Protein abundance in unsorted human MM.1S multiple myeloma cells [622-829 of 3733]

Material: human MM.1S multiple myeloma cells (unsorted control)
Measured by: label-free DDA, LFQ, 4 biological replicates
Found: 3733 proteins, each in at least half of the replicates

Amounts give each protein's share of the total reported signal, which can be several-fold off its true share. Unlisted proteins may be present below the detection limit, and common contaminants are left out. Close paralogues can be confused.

V-type proton ATPase subunit B, brain isoform (ATP6V1B2) [P21281]: 290 ppm; RNA polymerase II subunit A C-terminal domain phosphatase (CTDP1) [Q9Y5B0]: 290 ppm; Glutamine--fructose-6-phosphate aminotransferase [isomerizing] 1 (GFPT1) [Q06210]: 290 ppm; Methionine--tRNA ligase, cytoplasmic (MARS1) [P56192]: 290 ppm; U6 snRNA-associated Sm-like protein LSm5 (LSM5) [Q9Y4Y9]: 290 ppm; Coatomer subunit beta' (COPB2) [P35606]: 290 ppm; Small acidic protein (SMAP) [O00193]: 290 ppm; Signal peptidase complex subunit 1 (SPCS1) [Q9Y6A9]: 290 ppm.
HLA class I histocompatibility antigen, A alpha chain (HLA-A) [P04439]: 290 ppm; Elongin-C (ELOC) [Q15369]: 290 ppm; SAM and SH3 domain-containing protein 3 (SASH3) [O75995]: 290 ppm; Threonine--tRNA ligase 1, cytoplasmic (TARS1) [P26639]: 290 ppm; Acetyl-CoA acetyltransferase, cytosolic (ACAT2) [Q9BWD1]: 290 ppm; C-1-tetrahydrofolate synthase, cytoplasmic (MTHFD1) [P11586]: 290 ppm; cAMP-dependent protein kinase type II-alpha regulatory subunit (PRKAR2A) [P13861]: 290 ppm; Nucleolar protein 58 (NOP58) [Q9Y2X3]: 290 ppm.
26S proteasome non-ATPase regulatory subunit 2 (PSMD2) [Q13200]: 280 ppm; Splicing factor 3B subunit 4 (SF3B4) [Q15427]: 280 ppm; Splicing factor 3B subunit 1 (SF3B1) [O75533]: 280 ppm; Phosphoribosylformylglycinamidine synthase (PFAS) [O15067]: 280 ppm; Peptidyl-prolyl cis-trans isomerase FKBP1A (FKBP1A) [P62942]: 280 ppm; RuvB-like 2 (RUVBL2) [Q9Y230]: 280 ppm; 116 kDa U5 small nuclear ribonucleoprotein component (EFTUD2) [Q15029]: 280 ppm; V-type proton ATPase catalytic subunit A (ATP6V1A) [P38606]: 280 ppm.
Ras-related protein Rab-5C (RAB5C) [P51148]: 280 ppm; Small COPII coat GTPase SAR1B (SAR1B) [Q9Y6B6]: 280 ppm; Nucleoplasmin-3 (NPM3) [O75607]: 280 ppm; Ubiquitin-fold modifier 1 (UFM1) [P61960]: 280 ppm; ATP-dependent RNA helicase DHX15 (DHX15) [O43143]: 280 ppm; Deoxyuridine 5'-triphosphate nucleotidohydrolase, mitochondrial (DUT) [P33316]: 280 ppm; Structural maintenance of chromosomes protein 3 (SMC3) [Q9UQE7]: 280 ppm; Eukaryotic translation initiation factor 2 subunit 2 (EIF2S2) [P20042]: 280 ppm.
Purine nucleoside phosphorylase (PNP) [P00491]: 270 ppm; DNA replication licensing factor MCM6 (MCM6) [Q14566]: 270 ppm; Proteasome activator complex subunit 3 (PSME3) [P61289]: 270 ppm; DNA repair nuclease/redox regulator APEX1 (APEX1) [P27695]: 270 ppm; Proteasome subunit alpha type-3 (PSMA3) [P25788]: 270 ppm; Non-selective voltage-gated ion channel VDAC1 (VDAC1) [P21796]: 270 ppm; 26S proteasome regulatory subunit 10B (PSMC6) [P62333]: 270 ppm; Prefoldin subunit 3 (VBP1) [P61758]: 270 ppm.
cAMP-dependent protein kinase type I-alpha regulatory subunit (PRKAR1A) [P10644]: 270 ppm; RNA-binding protein 14 (RBM14) [Q96PK6]: 270 ppm; Protein phosphatase 1 regulatory subunit 14B (PPP1R14B) [Q96C90]: 270 ppm; ERO1-like protein alpha (ERO1A) [Q96HE7]: 270 ppm; Succinate--CoA ligase [ADP/GDP-forming] subunit alpha, mitochondrial (SUCLG1) [P53597]: 270 ppm; DNA replication licensing factor MCM5 (MCM5) [P33992]: 270 ppm; Spermidine synthase (SRM) [P19623]: 270 ppm; RNA-binding protein RO60 (RO60) [P10155]: 270 ppm.
Adenosine 5'-monophosphoramidase HINT2 (HINT2) [Q9BX68]: 270 ppm; Actin-related protein 2/3 complex subunit 5 (ARPC5) [O15511]: 270 ppm; Annexin A7 (ANXA7) [P20073]: 270 ppm; Heterogeneous nuclear ribonucleoprotein H2 (HNRNPH2) [P55795]: 270 ppm; DNA replication licensing factor MCM3 (MCM3) [P25205]: 270 ppm; 28 kDa heat- and acid-stable phosphoprotein (PDAP1) [Q13442]: 270 ppm; PC4 and SFRS1-interacting protein (PSIP1) [O75475]: 260 ppm; Ubiquitin thioesterase OTUB1 (OTUB1) [Q96FW1]: 260 ppm.
Ras-related protein Rap-1b (RAP1B/RAP1BL) [P61224]: 260 ppm; Transportin-1 (TNPO1) [Q92973]: 260 ppm; 26S proteasome non-ATPase regulatory subunit 4 (PSMD4) [P55036]: 260 ppm; Aspartate--tRNA ligase, cytoplasmic (DARS1) [P14868]: 260 ppm; Tyrosine-protein kinase CSK (CSK) [P41240]: 260 ppm; Glutamate dehydrogenase 1, mitochondrial (GLUD1/GLUD2) [P00367]: 260 ppm; Eukaryotic translation initiation factor 3 subunit J (EIF3J) [O75822]: 260 ppm; Hypoxanthine-guanine phosphoribosyltransferase (HPRT1) [P00492]: 260 ppm.
S-methyl-5'-thioadenosine phosphorylase (MTAP) [Q13126]: 260 ppm; Alpha-endosulfine (ENSA) [O43768]: 260 ppm; 26S proteasome non-ATPase regulatory subunit 1 (PSMD1) [Q99460]: 260 ppm; PEST proteolytic signal-containing nuclear protein (PCNP) [Q8WW12]: 260 ppm; Talin-1 (TLN1) [Q9Y490]: 260 ppm; AP-1 complex subunit beta-1 (AP1B1) [Q10567]: 260 ppm; Drebrin-like protein (DBNL) [Q9UJU6]: 260 ppm; Eukaryotic translation initiation factor 3 subunit H (EIF3H) [O15372]: 260 ppm.
Leucine--tRNA ligase, cytoplasmic (LARS1) [Q9P2J5]: 260 ppm; Geranylgeranyl transferase type-2 subunit alpha (RABGGTA) [Q92696]: 260 ppm; U6 snRNA-associated Sm-like protein LSm8 (LSM8) [O95777]: 260 ppm; Calpain-1 catalytic subunit (CAPN1) [P07384]: 260 ppm; Eukaryotic translation initiation factor 1A, X-chromosomal (EIF1AX/EIF1AY) [P47813]: 260 ppm; DNA replication licensing factor MCM2 (MCM2) [P49736]: 260 ppm; Probable ATP-dependent RNA helicase DDX5 (DDX5) [P17844]: 260 ppm; F-box-like/WD repeat-containing protein TBL1XR1 (TBL1XR1) [Q9BZK7]: 260 ppm.
ADP-ribosylation factor-binding protein GGA1 (GGA1) [Q9UJY5]: 260 ppm; Glutamine--tRNA ligase (QARS1) [P47897]: 260 ppm; Pyrroline-5-carboxylate reductase 2 (PYCR2) [Q96C36]: 260 ppm; S-phase kinase-associated protein 1 (SKP1) [P63208]: 250 ppm; Adenosine deaminase (ADA) [P00813]: 250 ppm; Protein arginine N-methyltransferase 1 (PRMT1) [Q99873]: 250 ppm; Ubiquitin carboxyl-terminal hydrolase 7 (USP7) [Q93009]: 250 ppm; ATP-dependent RNA helicase DDX1 (DDX1) [Q92499]: 250 ppm.
Proteasome subunit alpha type-4 (PSMA4) [P25789]: 250 ppm; Dihydrolipoyllysine-residue acetyltransferase component of pyruvate dehydrogenase complex, mitochondrial (DLAT) [P10515]: 250 ppm; SAP domain-containing ribonucleoprotein (SARNP) [P82979]: 250 ppm; Cytochrome b-c1 complex subunit 1, mitochondrial (UQCRC1) [P31930]: 250 ppm; Ubiquitin carboxyl-terminal hydrolase 5 (USP5) [P45974]: 250 ppm; Ras-related protein Rab-11B (RAB11B/RAB11A) [Q15907]: 250 ppm; Importin subunit alpha-3 (KPNA4) [O00629]: 250 ppm; 26S proteasome regulatory subunit 7 (PSMC2) [P35998]: 250 ppm.
U1 small nuclear ribonucleoprotein C (SNRPC) [P09234]: 250 ppm; Cytochrome c oxidase subunit 6A1, mitochondrial (COX6A1) [P12074]: 250 ppm; Far upstream element-binding protein 1 (FUBP1) [Q96AE4]: 250 ppm; DnaJ homolog subfamily C member 8 (DNAJC8) [O75937]: 250 ppm; Guanine nucleotide-binding protein G(I)/G(S)/G(T) subunit beta-2 (GNB2) [P62879]: 250 ppm; Glycogenin-1 (GYG1) [P46976]: 250 ppm; Nucleolar and coiled-body phosphoprotein 1 (NOLC1) [Q14978]: 250 ppm; Histidine--tRNA ligase, cytoplasmic (HARS1) [P12081]: 250 ppm.
Phenylalanine--tRNA ligase beta subunit (FARSB) [Q9NSD9]: 250 ppm; Actin-like protein 6A (ACTL6A) [O96019]: 250 ppm; 26S proteasome non-ATPase regulatory subunit 13 (PSMD13) [Q9UNM6]: 250 ppm; Adenine phosphoribosyltransferase (APRT) [P07741]: 250 ppm; U1 small nuclear ribonucleoprotein A (SNRPA) [P09012]: 240 ppm; Nuclear ubiquitous casein and cyclin-dependent kinase substrate 1 (NUCKS1) [Q9H1E3]: 240 ppm; HLA class II histocompatibility antigen gamma chain (CD74) [P04233]: 240 ppm; U2 small nuclear ribonucleoprotein B'' (SNRPB2) [P08579]: 240 ppm.
Testin (TES) [Q9UGI8]: 240 ppm; CTP synthase 1 (CTPS1) [P17812]: 240 ppm; Ubiquitin carboxyl-terminal hydrolase (UCHL5) [Q5LJA5]: 240 ppm; Gamma-interferon-inducible protein 16 (IFI16) [Q16666]: 240 ppm; Dipeptidyl peptidase 1 (CTSC) [P53634]: 240 ppm; U6 snRNA-associated Sm-like protein LSm6 (LSM6) [P62312]: 240 ppm; Ribose-phosphate pyrophosphokinase 2 (PRPS2) [P11908]: 240 ppm; Cytochrome c oxidase subunit 5A, mitochondrial (COX5A) [P20674]: 240 ppm.
WD repeat-containing protein 18 (WDR18) [Q9BV38]: 240 ppm; Calponin-2 (CNN2) [Q99439]: 240 ppm; SRA stem-loop-interacting RNA-binding protein, mitochondrial (SLIRP) [Q9GZT3]: 240 ppm; Glutathione S-transferase kappa 1 (GSTK1) [Q9Y2Q3]: 240 ppm; Guanine nucleotide-binding protein G(I)/G(S)/G(T) subunit beta-1 (GNB1) [P62873]: 240 ppm; U6 snRNA-associated Sm-like protein LSm3 (LSM3) [P62310]: 240 ppm; Eukaryotic translation initiation factor 4B (EIF4B) [P23588]: 240 ppm; Ubiquitin-like protein NEDD8 (NEDD8) [Q15843]: 240 ppm.
Thioredoxin reductase 1, cytoplasmic (TXNRD1) [Q16881]: 240 ppm; Transcription elongation factor A protein 1 (TCEA1) [P23193]: 240 ppm; Disks large homolog 1 (DLG1) [Q12959]: 240 ppm; Pyruvate dehydrogenase E1 component subunit beta, mitochondrial (PDHB) [P11177]: 240 ppm; Cytochrome c oxidase subunit 5B, mitochondrial (COX5B) [P10606]: 230 ppm; Pyruvate dehydrogenase E1 component subunit alpha, somatic form, mitochondrial (PDHA1) [P08559]: 230 ppm; ATP-dependent Clp protease proteolytic subunit, mitochondrial (CLPP) [Q16740]: 230 ppm; WW domain-binding protein 11 (WBP11) [Q9Y2W2]: 230 ppm.
Rho guanine nucleotide exchange factor 2 (ARHGEF2) [Q92974]: 230 ppm; Proteasome subunit beta type-4 (PSMB4) [P28070]: 230 ppm; SUMO-activating enzyme subunit 2 (UBA2) [Q9UBT2]: 230 ppm; Unconventional myosin-VI (MYO6) [Q9UM54]: 230 ppm; E3 ubiquitin/ISG15 ligase TRIM25 (TRIM25) [Q14258]: 230 ppm; Splicing factor 3B subunit 2 (SF3B2) [Q13435]: 230 ppm; Sterol carrier protein 2 (SCP2) [P22307]: 230 ppm; Bcl-2-associated transcription factor 1 (BCLAF1) [Q9NYF8]: 230 ppm.
H/ACA ribonucleoprotein complex subunit 2 (NHP2) [Q9NX24]: 230 ppm; NAD(P)H-hydrate epimerase (NAXE) [Q8NCW5]: 230 ppm; Clathrin light chain B (CLTB) [P09497]: 230 ppm; Lysine--tRNA ligase (KARS1) [Q15046]: 230 ppm; Thioredoxin-like protein 1 (TXNL1) [O43396]: 230 ppm; Eukaryotic translation initiation factor 3 subunit B (EIF3B) [P55884]: 230 ppm; P-selectin glycoprotein ligand 1 (SELPLG) [Q14242]: 230 ppm; Translocon-associated protein subunit alpha (SSR1) [P43307]: 230 ppm.
Double-stranded RNA-specific adenosine deaminase (ADAR) [P55265]: 230 ppm; Serine/threonine-protein phosphatase PP1-beta catalytic subunit (PPP1CB) [P62140]: 230 ppm; Cyclin-dependent kinase 1 (CDK1) [P06493]: 230 ppm; UMP-CMP kinase (CMPK1) [P30085]: 230 ppm; ADP-ribosylation factor 5 (ARF5) [P84085]: 230 ppm; Aminoacyl tRNA synthase complex-interacting multifunctional protein 2 (AIMP2) [Q13155]: 230 ppm; Deoxynucleoside triphosphate triphosphohydrolase SAMHD1 (SAMHD1) [Q9Y3Z3]: 230 ppm; Cleavage and polyadenylation specificity factor subunit 6 (CPSF6) [Q16630]: 230 ppm.
Brain acid soluble protein 1 (BASP1) [P80723]: 230 ppm; SWI/SNF complex subunit SMARCC2 (SMARCC2) [Q8TAQ2]: 230 ppm; Muscleblind-like protein 1 (MBNL1/MBNL2) [Q9NR56]: 230 ppm; Bleomycin hydrolase (BLMH) [Q13867]: 230 ppm; Tubulin--tyrosine ligase-like protein 12 (TTLL12) [Q14166]: 230 ppm; Platelet-activating factor acetylhydrolase IB subunit alpha2 (PAFAH1B2) [P68402]: 230 ppm; Proteasome subunit beta type-8 (PSMB8) [P28062]: 230 ppm; Splicing factor 3B subunit 3 (SF3B3) [Q15393]: 230 ppm.
Cytosolic acyl coenzyme A thioester hydrolase (ACOT7) [O00154]: 220 ppm; Syndecan-1 (SDC1) [P18827]: 220 ppm; Chromobox protein homolog 5 (CBX5) [P45973]: 220 ppm; Myosin-IIIa (MYO3A) [Q8NEV4]: 220 ppm; Alpha-soluble NSF attachment protein (NAPA) [P54920]: 220 ppm; Thyroid hormone receptor-associated protein 3 (THRAP3) [Q9Y2W1]: 220 ppm; U5 small nuclear ribonucleoprotein 200 kDa helicase (SNRNP200) [O75643]: 220 ppm; Retinoid-inducible serine carboxypeptidase (SCPEP1) [Q9HB40]: 220 ppm.
26S proteasome non-ATPase regulatory subunit 3 (PSMD3) [O43242]: 220 ppm; Nuclear mitotic apparatus protein 1 (NUMA1) [Q14980]: 220 ppm; Eukaryotic initiation factor 4A-II (EIF4A2) [Q14240]: 220 ppm; CDGSH iron-sulfur domain-containing protein 1 (CISD1) [Q9NZ45]: 220 ppm; MICOS complex subunit MIC19 (CHCHD3) [Q9NX63]: 220 ppm; Bridging integrator 2 (BIN2) [Q9UBW5]: 220 ppm; Bone marrow stromal antigen 2 (BST2) [Q10589]: 220 ppm; SUMO-activating enzyme subunit 1 (SAE1) [Q9UBE0]: 220 ppm.
Biliverdin reductase A (BLVRA) [P53004]: 220 ppm; 26S proteasome non-ATPase regulatory subunit 6 (PSMD6) [Q15008]: 220 ppm; Cysteine--tRNA ligase, cytoplasmic (CARS1) [P49589]: 220 ppm; Prefoldin subunit 2 (PFDN2) [Q9UHV9]: 220 ppm; Myosin-14 (MYH14) [Q7Z406]: 220 ppm; NPC intracellular cholesterol transporter 2 (NPC2) [P61916]: 220 ppm; RNA 2'-O-methyltransferase FBLL1 (FBLL1) [A6NHQ2]: 220 ppm; Nucleolar RNA helicase 2 (DDX21) [Q9NR30]: 220 ppm.
Tropomyosin beta chain (TPM2) [P07951]: 220 ppm; DNA dC->dU-editing enzyme APOBEC-3C (APOBEC3C) [Q9NRW3]: 220 ppm; 26S proteasome regulatory subunit 8 (PSMC5) [P62195]: 220 ppm; Heat shock 70 kDa protein 1B (HSPA1B/HSPA1A) [P0DMV9]: 220 ppm; Regulator of chromosome condensation (RCC1) [P18754]: 220 ppm; U6 snRNA-associated Sm-like protein LSm7 (LSM7) [Q9UK45]: 220 ppm; Serine/threonine-protein phosphatase 2A 55 kDa regulatory subunit B alpha isoform (PPP2R2A) [P63151]: 220 ppm; Heat shock protein 75 kDa, mitochondrial (TRAP1) [Q12931]: 210 ppm.
Protein mago nashi homolog (MAGOH) [P61326]: 210 ppm; Serine-threonine kinase receptor-associated protein (STRAP) [Q9Y3F4]: 210 ppm; High mobility group nucleosome-binding domain-containing protein 3 (HMGN3) [Q15651]: 210 ppm; Stromal cell-derived factor 2-like protein 1 (SDF2L1) [Q9HCN8]: 210 ppm; Glutamate-rich WD repeat-containing protein 1 (GRWD1) [Q9BQ67]: 210 ppm; Receptor expression-enhancing protein 5 (REEP5) [Q00765]: 210 ppm; Histone acetyltransferase type B catalytic subunit (HAT1) [O14929]: 210 ppm; Bifunctional coenzyme A synthase (COASY) [Q13057]: 210 ppm.